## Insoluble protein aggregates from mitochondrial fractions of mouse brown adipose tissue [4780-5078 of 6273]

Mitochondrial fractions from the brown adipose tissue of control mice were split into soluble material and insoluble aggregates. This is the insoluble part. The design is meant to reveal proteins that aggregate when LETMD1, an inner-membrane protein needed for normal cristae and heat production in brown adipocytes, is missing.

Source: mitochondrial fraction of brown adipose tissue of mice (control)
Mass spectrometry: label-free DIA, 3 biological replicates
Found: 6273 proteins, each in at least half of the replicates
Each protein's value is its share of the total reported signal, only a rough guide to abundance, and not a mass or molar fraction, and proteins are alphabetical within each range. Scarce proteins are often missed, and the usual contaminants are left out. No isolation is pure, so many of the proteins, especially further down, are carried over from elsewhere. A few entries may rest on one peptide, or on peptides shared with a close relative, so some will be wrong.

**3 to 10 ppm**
gene name	protein id	protein name	usual location
Abca8b	Q8K440	ABC-type organic anion transporter ABCA8B	cell membrane and basolateral cell membrane
Abcb1b/Abcb1a	P06795	ATP-dependent translocase ABCB1	cell membrane and apical cell membrane
Abhd17b	Q7M759	Alpha/beta hydrolase domain-containing protein 17B	cell membrane and recycling endosome membrane
Adcy7	P51829	Adenylate cyclase type 7	membrane
Adh7	Q64437	All-trans-retinol dehydrogenase [NAD(+)] ADH7	cytoplasm
Agap1	Q8BXK8	Arf-GAP with GTPase, ANK repeat and PH domain-containing protein 1	cytoplasm
Als2	Q920R0	Alsin	
Als2cl	Q60I26	ALS2 C-terminal-like protein	cytoplasm
Ammecr1l	Q8JZZ6	AMMECR1-like protein	
Amotl2	Q8K371	Angiomotin-like protein 2	recycling endosome and cytoplasm
Angel2	Q8K1C0	Protein angel homolog 2	
Ankmy2	Q3TPE9	Ankyrin repeat and MYND domain-containing protein 2	cell projection and cilium
Ap4s1	Q9WVL1	AP-4 complex subunit sigma-1	Golgi
Arfgap3	Q9D8S3	ADP-ribosylation factor GTPase-activating protein 3	cytoplasm and Golgi
Arhgap22	Q8BL80	Rho GTPase-activating protein 22	cytoplasm and nucleus
Arhgap35	Q91YM2	Rho GTPase-activating protein 35	cytoplasm and cytoskeleton
Ascc1	Q9D8Z1	Activating signal cointegrator 1 complex subunit 1	nucleus
Asl	Q91YI0	Argininosuccinate lyase	
Atg12	Q9CQY1	Ubiquitin-like protein ATG12	cytoplasm and preautophagosomal structure membrane
Bdh1	Q80XN0	D-beta-hydroxybutyrate dehydrogenase, mitochondrial	mitochondrion
Bud31	Q6PGH1	Protein BUD31 homolog	nucleus
C1s1	Q8CG14	Complement C1s-1 subcomponent	secreted and cell surface
Cacna1s	Q02789	Voltage-dependent L-type calcium channel subunit alpha-1S	cell membrane and sarcolemma
Camk1	Q91YS8	Calcium/calmodulin-dependent protein kinase type 1	cytoplasm and nucleus
Camp	P51437	Cathelicidin antimicrobial peptide	secreted and vesicle
Camsap3	Q80VC9	Calmodulin-regulated spectrin-associated protein 3	cytoplasm and cytoskeleton
Ccl21a	P84444	C-C motif chemokine 21a	secreted
Ccnyl1	D3YUJ3	Cyclin-Y-like protein 1	cell membrane
Cd274	Q9EP73	Programmed cell death 1 ligand 1	cell membrane and early endosome membrane
Cdc123	Q8CII2	Translation initiation factor eIF2 assembly protein	cytoplasm
Cdc23	Q8BGZ4	Cell division cycle protein 23 homolog	
Cdnf	Q8CC36	Cerebral dopamine neurotrophic factor	secreted
Chchd10	Q7TNL9	Coiled-coil-helix-coiled-coil-helix domain-containing 10	
Clec12a	Q504P2	C-type lectin domain family 12 member A	cell membrane
Clptm1l	Q8BXA5	Lipid scramblase CLPTM1L	endoplasmic reticulum
Cmas	Q99KK2	N-acylneuraminate cytidylyltransferase	nucleus
Commd7	Q8BG94	COMM domain-containing protein 7	cytoplasmic vesicle
Cox16	Q9CR63	Cytochrome c oxidase assembly protein COX16 homolog, mitochondrial	mitochondrion
Creg1	O88668	Protein CREG1	secreted
Ctc1	Q5SUQ9	CST complex subunit CTC1	nucleus and chromosome
Ctps1	P70698	CTP synthase 1	cytoplasm and cytosol
Ctu2	Q3U308	Cytoplasmic tRNA 2-thiolation protein 2	cytoplasm
Cul7	Q8VE73	Cullin-7	cytoplasm and cytoskeleton
Cul9	Q80TT8	Cullin-9	cytoplasm
Cutc	Q9D8X1	Copper homeostasis protein cutC homolog	cytoplasm and nucleus
Cux1	H3BKT0	Protein CASP	
Cwc27	Q3TKY6	Spliceosome-associated protein CWC27 homolog	nucleus
Cygb	Q9CX80	Cytoglobin	cytoplasm and nucleus
Cyp2f2	P33267	Cytochrome P450 2F2	endoplasmic reticulum and microsome membrane
Cyp4b1	Q64462	Cytochrome P450 4B1	endoplasmic reticulum and microsome membrane
Czib	Q8BHG2	CXXC motif containing zinc binding protein	
Dapk1	Q80YE7	Death-associated protein kinase 1	
Dbnl	Q62418	Drebrin-like protein	cytoplasm and cytoskeleton
Ddx42	Q810A7	ATP-dependent RNA helicase DDX42	cytoplasm and nucleus
Dennd10	Q9D8N2	DENN domain-containing protein 10	late endosome
Dhrsx	Q8VBZ0	Polyprenol dehydrogenase	lipid droplet and secreted
Dhx35	A2ACQ1	RNA helicase	
Dis3l2	Q8CI75	DIS3-like exonuclease 2	cytoplasm and p-body
Dnaaf10	Q8BGF3	Dynein axonemal assembly factor 10	dynein axonemal particle
Dnajc1	Q61712	DnaJ homolog subfamily C member 1	endoplasmic reticulum and nucleus
Dnajc16	Q80TN4	DnaJ homolog subfamily C member 16	endoplasmic reticulum
Dnajc25	A2ALW5	DnaJ homolog subfamily C member 25	membrane
Dnase1l1	Q9D7J6	Deoxyribonuclease-1-like 1	endoplasmic reticulum
Dock6	Q8VDR9	Dedicator of cytokinesis protein 6	cytoplasm and perinuclear region
Dse	Q8BLI4	Dermatan-sulfate epimerase	endoplasmic reticulum and Golgi
Dusp22	Q99N11	Dual specificity protein phosphatase 22	cytoplasm
Dynlt3	P56387	Dynein light chain Tctex-type 3	nucleus and cytoplasm
Ear6	Q923L7	Ear6 protein	
Efna1	P52793	Ephrin-A1	cell membrane and secreted
Ehbp1	Q69ZW3	EH domain-binding protein 1	cytoplasm and membrane
Eif2ak4	Q9QZ05	eIF-2-alpha kinase GCN2	cytoplasm
Eif4enif1	Q9EST3	Eukaryotic translation initiation factor 4E transporter	cytoplasm and nucleus
Elovl5	Q8BHI7	Very long chain fatty acid elongase 5	endoplasmic reticulum and cell projection
Eml1	Q05BC3	Echinoderm microtubule-associated protein-like 1	cytoplasm and perinuclear region
Eml3	Q8VC03	Echinoderm microtubule-associated protein-like 3	cytoplasm and cytoskeleton
Erc1	Q99MI1	ELKS/Rab6-interacting/CAST family member 1	cytoplasm and cytoskeleton
Ergic2	Q9CR89	Endoplasmic reticulum-Golgi intermediate compartment protein 2	endoplasmic reticulum and Golgi
Exosc9	Q9JHI7	Exosome complex component RRP45	cytoplasm and nucleus
Extl2	Q9ES89	Exostosin-like 2	endoplasmic reticulum
F5	O88783	Coagulation factor V	secreted
Fabp5	Q05816	Fatty acid-binding protein 5	cytoplasm and nucleus
Fam193a	Q8CGI1	Protein FAM193A	
Fbp2	P70695	Fructose-1,6-bisphosphatase isozyme 2	cell junction and cytoplasm
Fbxo30	Q8BJL1	F-box only protein 30	
Fcer1g	P20491	High affinity immunoglobulin epsilon receptor subunit gamma	cell membrane
Fubp3	A2AJ72	Far upstream element (FUSE)-binding protein 3	
Galk1	Q9R0N0	Galactokinase	
Gask1b	Q3UPI1	Golgi-associated kinase 1B	Golgi
Gbp9	Q8BTS3	Guanylate-binding protein 9	
Gfpt1	P47856	Glutamine--fructose-6-phosphate aminotransferase [isomerizing] 1	
Glce	Q9EPS3	D-glucuronyl C5-epimerase	Golgi
Gmppb	Q8BTZ7	Mannose-1-phosphate guanylyltransferase catalytic subunit beta	cytoplasm
Gpc6	Q9R087	Glypican-6	cell membrane and secreted
Gpr89	Q8BS95	Golgi pH regulator	Golgi
Gsk3a	Q2NL51	Glycogen synthase kinase-3 alpha	
Gtf2i	Q9ESZ8	General transcription factor II-I	cytoplasm and nucleus
Gtf3c3	Q3TMP1	General transcription factor IIIC, polypeptide 3	
Hemk1	Q921L7	MTRF1L release factor glutamine methyltransferase	mitochondrion
Hpf1	Q8CFE2	Histone PARylation factor 1	chromosome and nucleus
Hps3	Q91VB4	BLOC-2 complex member HPS3	cytoplasm and cytosol
Hs2st1	Q8R3H7	Heparan sulfate 2-O-sulfotransferase 1	Golgi
Idua	P48441	Alpha-L-iduronidase	lysosome
Ifitm2	Q99J93	Interferon-induced transmembrane protein 2	cell membrane and lysosome
Ifrd1	P19182	Interferon-related developmental regulator 1	
Ift140	E9PY46	Intraflagellar transport protein 140 homolog	cytoplasm and cytoskeleton
Ighv1-66	A0A075B5X5	Immunoglobulin heavy variable 1-66	
Inpp5e	Q9JII1	Phosphatidylinositol polyphosphate 5-phosphatase type IV	cytoplasm and cytoskeleton
Ipo13	Q8K0C1	Importin-13	cytoplasm and nucleus
Iqcb1	Q8BP00	IQ calmodulin-binding motif-containing protein 1	cytoplasm and cytoskeleton
Irgq	Q8VIM9	Immunity-related GTPase family Q protein	lysosome and cytoplasmic vesicle
Itpk1	Q8BYN3	Inositol-tetrakisphosphate 1-kinase	
Josd1	Q9DBJ6	Josephin-1	cell membrane and cytoplasm
Kctd6	Q8BNL5	BTB/POZ domain-containing protein KCTD6	cytoplasm and myofibril
Kif1b	Q60575	Kinesin-like protein KIF1B	cytoplasm and cytoskeleton
Kifap3	P70188	Kinesin-associated protein 3	
Kirrel1	Q80W68	Kin of IRRE-like protein 1	cell membrane
Klkb1	P26262	Plasma kallikrein	secreted
Kpna2	P52293	Importin subunit alpha-1	cytoplasm and nucleus
Krit1	Q6S5J6	Krev interaction trapped protein 1	cytoplasm and cytoskeleton
L1cam	P11627	Neural cell adhesion molecule L1	cell membrane and cell projection
Lemd3	Q9WU40	Inner nuclear membrane protein Man1	nucleus
Lgmn	O89017	Legumain	lysosome
Lgr6	Q3UVD5	Leucine-rich repeat-containing G-protein coupled receptor 6	cell membrane
Lifr	P42703	Leukemia inhibitory factor receptor	cell membrane and secreted
Lig3	P97386	DNA ligase 3	nucleus
Limd1	Q9QXD8	LIM domain-containing protein 1	cytoplasm and nucleus
Lmod3	E9QA62	Leiomodin-3	cytoplasm and myofibril
Lrrc8d	Q8BGR2	Volume-regulated anion channel subunit LRRC8D	cell membrane and endoplasmic reticulum
Lsg1	Q3UM18	Large subunit GTPase 1 homolog	cytoplasm and endoplasmic reticulum
Lynx1	P0DP60	Ly-6/neurotoxin-like protein 1	cell membrane and cell projection
Lyz2	P08905	Lysozyme C-2	secreted
Maea	Q4VC33	E3 ubiquitin-protein transferase MAEA	cytoplasm and nucleus
Map1a	Q9QYR6	Microtubule-associated protein 1A	cytoplasm and cytoskeleton
Map2k3	O09110	Dual specificity mitogen-activated protein kinase kinase 3	
Map3k5	O35099	Mitogen-activated protein kinase kinase kinase 5	cytoplasm and endoplasmic reticulum
Mast3	Q3U214	Microtubule-associated serine/threonine-protein kinase 3	cytoplasm
Memo1	Q91VH6	Protein MEMO1	
Mfsd10	Q9D2V8	Major facilitator superfamily domain-containing protein 10	nucleus and cell membrane
Mgat1	P27808	Alpha-1,3-mannosyl-glycoprotein 2-beta-N-acetylglucosaminyltransferase	Golgi and cytoplasm
Mib1	Q80SY4	E3 ubiquitin-protein ligase MIB1	cytoplasm and cytoskeleton
Mical2	Q8BML1	[F-actin]-monooxygenase MICAL2	cytoplasm and nucleus
Micall1	Q8BGT6	MICAL-like protein 1	recycling endosome membrane and late endosome membrane
Mndal	D0QMC3	Myeloid cell nuclear differentiation antigen-like protein	nucleus
Mocs3	A2BDX3	Adenylyltransferase and sulfurtransferase MOCS3	cytoplasm and cytosol
Mpp2	Q9WV34	MAGUK p55 subfamily member 2	cell projection and dendrite
Mre11	Q61216	Double-strand break repair protein MRE11	nucleus and chromosome
Msh2	P43247	DNA mismatch repair protein Msh2	nucleus and chromosome
Msmo1	Q9CRA4	Methylsterol monooxygenase 1	endoplasmic reticulum
Mterf4	Q8BVN4	Transcription termination factor 4, mitochondrial	mitochondrion
Mthfsd	Q3URQ7	Methenyltetrahydrofolate synthase domain-containing protein	
Mtmr1	Q9Z2C4	Phosphatidylinositol-3-phosphate phosphatase MTMR1	cell membrane and cytoplasm
Mtmr3	Q8K296	Phosphatidylinositol-3,5-bisphosphate 3-phosphatase MTMR3	cytoplasm and cytosol
Mtmr6	Q8VE11	Phosphatidylinositol-3,5-bisphosphate 3-phosphatase MTMR6	cytoplasm and endoplasmic reticulum
Mtrex	Q9CZU3	Exosome RNA helicase MTR4	nucleus and nucleoplasm
Mylk2	Q8VCR8	Myosin light chain kinase 2, skeletal/cardiac muscle	cytoplasm
Myo1e	E9Q634	Unconventional myosin-Ie	cytoplasm and cell junction
Myorg	Q69ZQ1	Myogenesis-regulating glycosidase	nucleus and endoplasmic reticulum
Nadk	P58058	NAD kinase	
Ncoa7	Q6DFV7	Nuclear receptor coactivator 7	nucleus
Neo1	E9QK04	Neogenin	
Nipsnap3b	Q9CQE1	Protein NipSnap homolog 3B	cytoplasm and cytosol
Nop58	Q6DFW4	Nucleolar protein 58	nucleus and nucleolus
Nradd	Q8CJ26	Death domain-containing membrane protein NRADD	cell membrane and nucleus
Nrbp2	Q91V36	Nuclear receptor-binding protein 2	cytoplasm
Nt5m	Q8VCE6	5'(3')-deoxyribonucleotidase, mitochondrial	mitochondrion
Os9	Q8K2C7	Protein OS-9	endoplasmic reticulum
P06330	P06330	Ig heavy chain V region AC38 205.12	
P10404	P10404	MLV-related proviral Env polyprotein	virion membrane and cell membrane
Pak1ip1	Q9DCE5	p21-activated protein kinase-interacting protein 1	nucleus and nucleolus
Pam	P97467	Peptidyl-glycine alpha-amidating monooxygenase	cytoplasmic vesicle and secretory vesicle membrane
Pard6b/Pard6g/Pard6a	Q9JK83	Partitioning defective 6 homolog beta	cytoplasm and cell membrane
Parp12	Q8BZ20	Protein mono-ADP-ribosyltransferase PARP12	nucleus and Golgi
Parp14	Q2EMV9	Protein mono-ADP-ribosyltransferase PARP14	nucleus and cytoplasm
Pcyt2	Q922E4	Ethanolamine-phosphate cytidylyltransferase	
Pdcd2	P46718	Programmed cell death protein 2	nucleus
Pdcd5	P56812	Programmed cell death protein 5	
Pdlim3	A0A1B0GSX6	PDZ and LIM domain protein 3	
Pdzd2	E9Q1M1	PDZ domain-containing 2	
Pfdn5	Q9WU28	Prefoldin subunit 5	nucleus
Phpt1	Q9DAK9	14 kDa phosphohistidine phosphatase	cytoplasm
Pigx	Q99LV7	GPI alpha-1,4-mannosyltransferase I, stabilizing subunit	endoplasmic reticulum
Pip4k2a	O70172	Phosphatidylinositol 5-phosphate 4-kinase type-2 alpha	cell membrane and nucleus
Plcg1	Q62077	1-phosphatidylinositol 4,5-bisphosphate phosphodiesterase gamma-1	cell projection and lamellipodium
Plekha2	Q9ERS5	Pleckstrin homology domain-containing family A member 2	cytoplasm and cell membrane
Plekhg5	Q66T02	Pleckstrin homology domain-containing family G member 5	cytoplasm and perinuclear region
Plxnb2	B2RXS4	Plexin-B2	cell membrane
Plxnd1	Q3UH93	Plexin-D1	cell membrane and cell projection
Pnn	O35691	Pinin	nucleus and cell junction
Polr1c	P52432	DNA-directed RNA polymerases I and III subunit RPAC1	nucleus and cytoplasm
Polr2a	P08775	DNA-directed RNA polymerase II subunit RPB1	nucleus and cytoplasm
Ppih	A2BGI8	Peptidyl-prolyl cis-trans isomerase	
Ppil2	Q9D787	RING-type E3 ubiquitin-protein ligase PPIL2	nucleus
Ppm1f	Q8CGA0	Protein phosphatase 1F	
Ppp1r12a	Q9DBR7	Protein phosphatase 1 regulatory subunit 12A	cytoplasm and cytoskeleton
Ppp1r18	Q8BQ30	Phostensin	cytoplasm and cytoskeleton
Ppp1r3b	Q8C767	Protein phosphatase 1 regulatory subunit 3B	
Prkd1	Q62101	Serine/threonine-protein kinase D1	cytoplasm and cell membrane
Prorsd1	Q9D820	Prolyl-tRNA synthetase associated domain-containing protein 1	
Prpf4	Q9DAW6	U4/U6 small nuclear ribonucleoprotein Prp4	nucleus
Prpf6	Q91YR7	Pre-mRNA-processing factor 6	nucleus and nucleoplasm
Psmb8	P28063	Proteasome subunit beta type-8	cytoplasm and nucleus
Pter	Q60866	N-acetyltaurine hydrolase	cytoplasm and cytosol
Ptprj	E9Q4S7	Protein-tyrosine-phosphatase	
Pus1	Q9WU56	Pseudouridylate synthase 1 homolog	nucleus and cytoplasm
Pxn	Q8VI36	Paxillin	cytoplasm and cytoskeleton
Rab3il1	Q8VDV3	Guanine nucleotide exchange factor for Rab-3A	
Rabggta	Q9JHK4	Geranylgeranyl transferase type-2 subunit alpha	
Rap1gap	A2ALS4	Rap1 GTPase-activating protein 1	
Rapgef2	A0A0A6YWG7	Cyclic nucleotide ras GEF	
Rasa1	E9PYG6	RAS p21 protein activator 1	
Rasgrp2	Q9QUG9	RAS guanyl-releasing protein 2	cytoplasm and cytosol
Rb1cc1	Q9ESK9	RB1-inducible coiled-coil protein 1	nucleus and cytoplasm
Rdh10	Q8VCH7	Retinol dehydrogenase 10	microsome membrane and endoplasmic reticulum
Rgl1	Q60695	Ral guanine nucleotide dissociation stimulator-like 1	
Ripk3	Q9QZL0	Receptor-interacting serine/threonine-protein kinase 3	cytoplasm and cytosol
Rnf185	Q91YT2	E3 ubiquitin-protein ligase RNF185	mitochondrion and endoplasmic reticulum
Rps6ka5	Q8C050	Ribosomal protein S6 kinase alpha-5	nucleus
Rps6kb1	Q8BSK8	Ribosomal protein S6 kinase beta-1	cytoplasm and synapse
Rps6kc1	Q8BLK9	Ribosomal protein S6 kinase delta-1	cytoplasm and membrane
Rsl1d1	Q8BVY0	Ribosomal L1 domain-containing protein 1	nucleus and nucleolus
Rtl8b	Q9D1F0	CAAX box 1 homolog A (Human)	
Samd4b	G5E8A7	Protein Smaug homolog 2	
Sap30bp	Q02614	SAP30-binding protein	nucleus
Sart3	Q9JLI8	Spliceosome associated factor 3, U4/U6 recycling protein	nucleus and nucleoplasm
Sbf2	E9PXF8	Myotubularin-related protein 13	cytoplasm and perinuclear region
Sdhaf3	Q8BQU3	Succinate dehydrogenase assembly factor 3, mitochondrial	mitochondrion
Sh3bgrl3	Q91VW3	SH3 domain-binding glutamic acid-rich-like protein 3	cytoplasm and cytosol
Slc25a30	A0A2I3BPJ5	Kidney mitochondrial carrier protein 1	
Slc28a2	O88627	Sodium/nucleoside cotransporter 2	membrane and apicolateral cell membrane
Slc30a7	Q9JKN1	Zinc transporter 7	Golgi and cytoplasmic vesicle
Slc35b1	P97858	Solute carrier family 35 member B1	endoplasmic reticulum
Sltm	Q8CH25	SAFB-like transcription modulator	nucleus
Smarca5	Q91ZW3	SWI/SNF-related matrix-associated actin-dependent regulator of chromatin subfamily A member 5	nucleus and chromosome
Smchd1	Q6P5D8	Structural maintenance of chromosomes flexible hinge domain-containing protein 1	chromosome
Smg5	Q6ZPY2	Nonsense-mediated mRNA decay factor SMG5	cytoplasm and nucleus
Snrpc	Q62241	U1 small nuclear ribonucleoprotein C	nucleus
Snrpd2	P62317	Small nuclear ribonucleoprotein Sm D2	cytoplasm and cytosol
Snx17	Q8BVL3	Sorting nexin-17	cytoplasm and early endosome
Snx33	Q4VAA7	Sorting nexin-33	cytoplasm and cytosol
Sp100	O35892	Nuclear autoantigen Sp-100	nucleus and pml body
Spcs3	Q6ZWQ7	Signal peptidase complex subunit 3	endoplasmic reticulum
Srsf4	Q8VE97	Serine/arginine-rich splicing factor 4	nucleus
Stard5	Q9EPQ7	StAR-related lipid transfer protein 5	
Stim2	P83093	Stromal interaction molecule 2	endoplasmic reticulum
Stk38l	Q7TSE6	Serine/threonine-protein kinase 38-like	cytoplasm and cytoskeleton
Ston2	Q8BZ60	Stonin-2	cytoplasm and membrane
Supt5h	O55201	Transcription elongation factor SPT5	nucleus
Swap70	Q6A028	Switch-associated protein 70	cytoplasm and cell membrane
Sympk	Q80X82	Symplekin	cytoplasm and cytoskeleton
Tbc1d7	Q9D0K0	TBC1 domain family member 7	lysosome and cytoplasmic vesicle
Tcp11l1	Q8BTG3	T-complex protein 11-like protein 1	
Tfb1m	Q8JZM0	Dimethyladenosine transferase 1, mitochondrial	mitochondrion
Tfeb	Q9R210	Transcription factor EB	nucleus and cytoplasm
Tgoln1	Q62313	Trans-Golgi network integral membrane protein 1	cell membrane and Golgi
Thada	A8C756	tRNA (32-2'-O)-methyltransferase regulator THADA	
Them6	Q80ZW2	Protein THEM6	secreted
Themis2	Q91YX0	Protein THEMIS2	nucleus and cytoplasm
Thoc6	Q5U4D9	THO complex subunit 6 homolog	nucleus
Tial1	P70318	Nucleolysin TIAR	nucleus and cytoplasm
Tmed8	Q3UHI4	Protein TMED8	
Tmem179b	Q9CY24	Transmembrane protein 179B	membrane
Tmem220	Q8BP07	Transmembrane protein 220	membrane
Tmem87b	Q8BKU8	Transmembrane protein 87B	Golgi
Tnni1	Q9WUZ5	Troponin I, slow skeletal muscle	
Toe1	Q9D2E2	Target of EGR1 protein 1	nucleus and nucleolus
Top1	Q04750	DNA topoisomerase 1	nucleus and nucleolus
Tpd52	Q62393	Tumor protein D52	
Trafd1	Q3UDK1	TRAF-type zinc finger domain-containing protein 1	
Trim12c	D3Z3L3	Tripartite motif-containing 12C	
Trim47	Q8C0E3	E3 ubiquitin-protein ligase TRIM47	cytoplasm and nucleus
Tspan15	F7BWT7	Tetraspanin-15	cell membrane and late endosome membrane
Ttc17	E9PVB5	Tetratricopeptide repeat protein 17	cytoplasm and cell membrane
Ttc28	Q80XJ3	Tetratricopeptide repeat protein 28	cytoplasm and cytoskeleton
Tti2	Q8BGV4	TELO2-interacting protein 2	
Tvp23b	Q9D8T4	Golgi apparatus membrane protein TVP23 homolog B	membrane
Tyk2	Q9R117	Non-receptor tyrosine-protein kinase TYK2	
U2af1l4	Q8BGJ9	Splicing factor U2AF 26 kDa subunit	nucleus and cytoplasm
Ubxn7	G5E8R8	UBX domain-containing protein 7	
Uckl1	Q91YL3	Uridine-cytidine kinase-like 1	cytoplasm and nucleus
Unc119b	Q8C4B4	Protein unc-119 homolog B	cell projection and cilium
Unc45b	Q8CGY6	Protein unc-45 homolog B	cytoplasm and myofibril
Usf1/Usf2	Q61069	Upstream stimulatory factor 1	nucleus
Usp39	Q3TIX9	Ubiquitin carboxyl-terminal hydrolase 39	nucleus
Vamp7	P70280	Vesicle-associated membrane protein 7	cytoplasmic vesicle and secretory vesicle membrane
Vav1	P27870	Proto-oncogene vav	
Vma12	Q5SYH2	Vacuolar ATPase assembly protein VMA12	cytoplasmic vesicle and copi-coated vesicle membrane
Vti1a	O89116	Vesicle transport through interaction with t-SNAREs homolog 1A	Golgi
Wapl	Q65Z40	Wings apart-like protein homolog	nucleus and chromosome
Wbp11	Q923D5	WW domain-binding protein 11	nucleus and cytoplasm
Wdr36	Q3TAQ9	WD repeat domain 36	
Whr1	Q9JHN8	Winged helix repair factor 1	nucleus
Wipf1	Q8K1I7	WAS/WASL-interacting protein family member 1	cytoplasmic vesicle and cytoplasm
Xpo5	Q924C1	Exportin-5	nucleus and cytoplasm
Xrcc1	Q60596	DNA repair protein XRCC1	nucleus and chromosome
Xrn2	Q9DBR1	5'-3' exoribonuclease 2	nucleus and nucleolus
Zbtb20	Q8K0L9	Zinc finger and BTB domain-containing protein 20	nucleus
Zc2hc1a	Q8BJH1	Zinc finger C2HC domain-containing protein 1A	
Zc3h15	Q3TIV5	Zinc finger CCCH domain-containing protein 15	cytoplasm and nucleus
Zfyve21	Q8VCM3	Zinc finger FYVE domain-containing protein 21	cell junction and focal adhesion